VIT_09s0002g03200 Complex III subunit II in Vitis vinifera

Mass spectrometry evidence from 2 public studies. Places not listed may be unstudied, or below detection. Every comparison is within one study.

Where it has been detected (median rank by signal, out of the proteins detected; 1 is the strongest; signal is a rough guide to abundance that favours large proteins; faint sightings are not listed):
  leaf petiole (Vitis vinifera with Grapevine red blotch virus) — #450 of 4000 (1 study)
  leaf petiole — #480 of 3900 (1 study)
  leaf — #870 of 2900 (1 study)
  leaf (Vitis vinifera with Grapevine red blotch virus) — #890 of 3000 (1 study)
  berry mesocarp — #790 of 1400 (1 study)
  young leaf (Vitis vinifera with Grapevine red blotch virus) — #1300 of 2400 (1 study)
  young leaf — #1400 of 2400 (1 study)

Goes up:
  berry mesocarp of Niagara Rosada grapevine | post-veraison vs pre-veraison | 1.5x (n=3)